# C8G (Complement C8 gamma chain), Felis catus [A0ABI8AH58]

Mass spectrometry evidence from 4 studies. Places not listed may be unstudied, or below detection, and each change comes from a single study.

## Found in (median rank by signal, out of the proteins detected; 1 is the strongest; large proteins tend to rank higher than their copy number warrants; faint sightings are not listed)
  blood serum — no. 85 of 860 (2 studies, 83 to 87)
  connective tissue — no. 240 of 1800 (1 study)
  renal medulla — no. 1700 of 2400 (1 study)